# Gephyrin immunoprecipitation with antibody 3B11 versus control IgG from mouse cortex and hippocampus

Gephyrin is the scaffolding protein that clusters GABA-A and glycine receptors at inhibitory postsynaptic sites. Here, lysates of cortex and hippocampus from adult C57BL/6J mice of both sexes were incubated with the commercial anti-gephyrin antibody clone 3B11 or with a non-specific control IgG. Complexes were captured on Protein G beads and identified by label-free mass spectrometry, so enriched proteins are candidate members of gephyrin complexes.

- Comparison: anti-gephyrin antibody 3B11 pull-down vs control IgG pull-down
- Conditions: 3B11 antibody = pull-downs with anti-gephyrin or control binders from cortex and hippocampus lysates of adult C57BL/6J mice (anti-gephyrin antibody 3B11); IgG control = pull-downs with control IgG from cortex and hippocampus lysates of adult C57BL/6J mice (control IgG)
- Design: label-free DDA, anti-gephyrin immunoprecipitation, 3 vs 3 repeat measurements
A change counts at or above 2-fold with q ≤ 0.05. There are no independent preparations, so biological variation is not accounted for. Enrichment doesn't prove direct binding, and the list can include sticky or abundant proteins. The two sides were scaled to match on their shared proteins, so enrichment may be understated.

Of 299 proteins compared, 98 were enriched.

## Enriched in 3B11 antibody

| Gene name | Protein | Fold | Consistent replicates | q |
| --- | --- | --- | --- | --- |
| Dynll1 | Dynein light chain 1, cytoplasmic | 260× | 3/3 | 1e-06 |
| Camk2a | Calcium/calmodulin-dependent protein kinase type II subunit alpha | 12× | 3/3 | 9e-07 |
| Camk2b | Calcium/calmodulin-dependent protein kinase type II subunit beta | 11× | 3/3 | 2e-06 |
| Ywhah | 14-3-3 protein eta | 10× | 3/3 | 6e-05 |
| Hspa8 | Heat shock cognate 71 kDa protein | 9.8× | 3/3 | 1e-06 |
| Ywhaz | 14-3-3 protein zeta/delta | 8.6× | 3/3 | 6e-05 |
| Prdx5 | Peroxiredoxin-5, mitochondrial | 7.6× | 3/3 | 0.0003 |
| Glul | Glutamine synthetase | 7.4× | 3/3 | 7e-05 |
| Cyfip2/Cyfip1 | Cytoplasmic FMR1-interacting protein 2 | 7.4× | 2/2 | 0.0003 |
| Slc1a2 | Excitatory amino acid transporter 2 | 6.3× | 3/3 | 0.0008 |
| Tpi1 | Triosephosphate isomerase | 6.1× | 3/3 | 0.0004 |
| Ppp3ca | Protein phosphatase 3 catalytic subunit alpha | 6.1× | 3/3 | 7e-05 |
| Dpysl2 | Dihydropyrimidinase-related protein 2 | 5.8× | 3/3 | 2e-05 |
| Iqsec1 | IQ motif and SEC7 domain-containing protein 1 | 5.6× | 3/3 | 2e-05 |
| Tubb2a | Tubulin beta-2A chain | 5.5× | 3/3 | 4e-06 |
| Tubb4a | Tubulin beta-4A chain | 5.2× | 3/3 | 8e-06 |
| Atp1a3 | Sodium/potassium-transporting ATPase subunit alpha-3 | 5× | 3/3 | 5e-05 |
| Tubb4b | Tubulin beta-4B chain | 4.7× | 3/3 | 2e-06 |
| Ywhag | 14-3-3 protein gamma | 4.5× | 3/3 | 0.0003 |
| Bcas1 | Breast carcinoma-amplified sequence 1 homolog | 4.4× | 3/3 | 0.0008 |
| Tuba4a | Tubulin alpha-4A chain | 4.3× | 3/3 | 8e-06 |
| Eef1a1 | Elongation factor 1-alpha 1 | 4.3× | 3/3 | 0.0008 |
| Synj1 | Synaptojanin-1 | 4.2× | 3/3 | 0.0004 |
| Stxbp1 | Syntaxin-binding protein 1 | 4.1× | 3/3 | 0.004 |
| Gapdh | Glyceraldehyde-3-phosphate dehydrogenase | 4.1× | 3/3 | 2e-05 |
| Srcin1 | SRC kinase signaling inhibitor 1 | 4.1× | 3/3 | 5e-05 |
| Igkc | Immunoglobulin kappa constant | 4× | 3/3 | 6e-05 |
| Tuba1b | Tubulin alpha-1B chain | 4× | 3/3 | 2e-05 |
| Tubb5 | Tubulin beta-5 chain | 3.8× | 3/3 | 0.0004 |
| Grn | Progranulin | 3.7× | 3/3 | 6e-05 |
| Map2 | Microtubule-associated protein 2 | 3.7× | 3/3 | 4e-05 |
| Syn1 | Synapsin-1 | 3.6× | 3/3 | 0.008 |
| Ywhaq | 14-3-3 protein theta | 3.2× | 3/3 | 0.003 |
| Gnao1 | Guanine nucleotide-binding protein G(o) subunit alpha | 3.1× | 3/3 | 0.0008 |
| Cnp | 2',3'-cyclic-nucleotide 3'-phosphodiesterase | 3.1× | 3/3 | 4e-05 |
| Epb41l3 | Band 4.1-like protein 3 | 3× | 3/3 | 0.0005 |
| Cltc | Clathrin heavy chain 1 | 3× | 3/3 | 0.0001 |
| Synpo | Synaptopodin | 2.8× | 3/3 | 0.003 |
| Actb | Actin, cytoplasmic 1 | 2.7× | 3/3 | 4e-05 |
| Map4 | Microtubule-associated protein 4 | 2.7× | 3/3 | 0.0004 |
| Syngap1 | Ras/Rap GTPase-activating protein SynGAP | 2.6× | 2/2 | 0.01 |
| Map6 | Microtubule-associated protein 6 | 2.6× | 3/3 | 6e-05 |
| Tubb3 | Tubulin beta-3 chain | 2.6× | 3/3 | 0.001 |
| Gnb1 | Guanine nucleotide-binding protein G(I)/G(S)/G(T) subunit beta-1 | 2.5× | 3/3 | 0.004 |
| Ina | Alpha-internexin | 2.2× | 3/3 | 0.0002 |
| Hnrnph1 | Heterogeneous nuclear ribonucleoprotein H | 2.2× | 3/3 | 0.0003 |
| Camkv | CaM kinase-like vesicle-associated protein | 2.2× | 3/3 | 0.01 |
| Nefm | Neurofilament medium polypeptide | 2× | 3/3 | 0.003 |
| Nefl | Neurofilament light polypeptide | 2× | 3/3 | 0.003 |

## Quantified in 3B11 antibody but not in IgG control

| Gene | Protein name | Replicates detected |
| --- | --- | --- |
| Iqsec3 | IQ motif and SEC7 domain-containing protein 3 | 3/3 |
| Enah | Protein enabled homolog | 3/3 |
| Arhgap32 | Rho GTPase-activating protein 32 | 3/3 |
| Q922C1 | Uncharacterized protein C19orf44 homolog | 3/3 |
| Gphn | Gephyrin | 3/3 |
| Dynll2 | Dynein light chain 2, cytoplasmic | 3/3 |
| Khsrp | Far upstream element-binding protein 2 | 3/3 |
| Glrb | Glycine receptor subunit beta | 3/3 |
| Glra2 | Glycine receptor subunit alpha-2 | 3/3 |
| Hspa5 | Endoplasmic reticulum chaperone BiP | 3/3 |
| Insyn2a | Inhibitory synaptic factor 2A | 3/3 |
| Arhgef9 | Rho guanine nucleotide exchange factor 9 | 3/3 |
| Iqsec2 | IQ motif and SEC7 domain-containing protein 2 | 3/3 |
| Pfn2 | Profilin-2 | 3/3 |
| Sirt2 | NAD-dependent protein deacetylase sirtuin-2 | 3/3 |
| Magi3 | Membrane-associated guanylate kinase, WW and PDZ domain-containing protein 3 | 3/3 |
| Hsph1 | Heat shock protein 105 kDa | 3/3 |
| Gabra1 | Gamma-aminobutyric acid receptor subunit alpha-1 | 3/3 |
| Insyn1 | Inhibitory synaptic factor 1 | 3/3 |
| Gabrb3 | Gamma-aminobutyric acid receptor subunit beta-3 | 3/3 |
| Ctnnb1 | Catenin beta-1 | 3/3 |
| Ctnna2 | Catenin alpha-2 | 3/3 |
| Pkp4 | Plakophilin-4 | 3/3 |
| Nlgn2 | Neuroligin-2 | 3/3 |
| Atp1b1 | Sodium/potassium-transporting ATPase subunit beta-1 | 3/3 |
| Dtna | Dystrobrevin alpha | 3/3 |
| Gpx4 | Phospholipid hydroperoxide glutathione peroxidase GPX4 | 3/3 |
| Nptxr | Neuronal pentraxin receptor | 3/3 |
| Skt | Sickle tail protein | 3/3 |
| Glra3 | Glycine receptor subunit alpha-3 | 3/3 |
| Txn | Thioredoxin | 3/3 |
| Mapk1 | Mitogen-activated protein kinase 1 | 3/3 |
| Dmd | Dystrophin | 3/3 |
| Cdh2 | Cadherin-2 | 3/3 |
| Ywhae | 14-3-3 protein epsilon | 3/3 |
| Sntb2 | Beta-2-syntrophin | 3/3 |
| Hspa9 | Stress-70 protein, mitochondrial | 3/3 |
| Magi2 | Membrane-associated guanylate kinase, WW and PDZ domain-containing protein 2 | 3/3 |
| Bsn | Protein bassoon | 3/3 |
| Prdx1 | Peroxiredoxin-1 | 3/3 |
| Ajm1 | Apical junction component 1 homolog | 3/3 |
| Aco2 | Aconitate hydratase, mitochondrial | 3/3 |
| Vasp | Vasodilator-stimulated phosphoprotein | 3/3 |
| Gda | Guanine deaminase | 3/3 |
| Map6d1 | MAP6 domain-containing protein 1 | 3/3 |
| Ank3 | Ankyrin-3 | 3/3 |
| Cnksr2 | Connector enhancer of kinase suppressor of ras 2 | 3/3 |
| Cfl1/Cfl2 | Cofilin-1 | 3/3 |
| Septin7 | Septin-7 | 3/3 |

Gephyrin was detected only in the 3B11 pull-down and not in the control IgG pull-down, and so were several known or reported partners: collybistin (Arhgef9), glycine receptor subunits beta and alpha-2, IQSEC3, dynein light chain 2, Mena (Enah), dystrobrevin alpha and INSYN2A. Dynein light chain 1 is also strongly enriched. CaMKII subunits, 14-3-3 proteins, tubulins and astrocytic proteins such as glutamine synthetase and EAAT2 are more modestly enriched, and this method cannot tell direct from indirect binding.